**Allothreonine**

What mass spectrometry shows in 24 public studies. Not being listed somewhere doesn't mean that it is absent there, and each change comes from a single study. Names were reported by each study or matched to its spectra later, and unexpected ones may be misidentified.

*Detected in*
  feces (Homo sapiens) [2 studies]
  eggs (Aedes albopictus) [1 study]
  whole animal (Aphaenogaster picea) [1 study]
  leaf (Brassica nigra) [1 study]
  L1 larva (Caenorhabditis elegans) [1 study]
  cultured cells (Candida albicans) [1 study]
  milk (Capra hircus) [1 study]
  brain (Danio rerio) [1 study]
  eye (Danio rerio) [1 study]
  fin (Danio rerio) [1 study]
  heart (Danio rerio) [1 study]
  intestine (Danio rerio) [1 study]
  liver (Danio rerio) [1 study]
  muscle (Danio rerio) [1 study]
  blood serum (Danio rerio) [1 study]
  cultured cells (Haemophilus influenzae) [1 study]
  AML cell lines (Homo sapiens) [1 study]
  melanoma cells (Homo sapiens) [1 study]
  fibroblasts (Homo sapiens) [1 study]
  pluripotent stem cells (Homo sapiens) [1 study]
  induced neurons (Homo sapiens) [1 study]
  blood plasma (Homo sapiens) [1 study]
  urine (Homo sapiens) [1 study]
  blood serum (Homo sapiens) [1 study]
  kidney cortex (Mus musculus) [1 study]
  kidney (Mus musculus) [1 study]
  cerebrospinal fluid (Mus musculus) [1 study]
  hippocampus (Rattus norvegicus) [1 study]
  INS-1 832/13 cells (Rattus norvegicus) [1 study]
  cultured cells (Saccharomyces cerevisiae) [1 study]
  stromatolite mat (microbial community) [1 study]

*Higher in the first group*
  antimicrobials vs untreated control, in liver of adult zebrafish: 2x (n=8)

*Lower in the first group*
  37 °C vs 30 °C, wild type, in Saccharomyces cerevisiae cells grown in YPGE medium: 7.1x (n=5)
  Pieris brassicae caterpillar herbivory vs no herbivory, in leaves of 4-week-old Brassica nigra plants: 1.5x (n=10)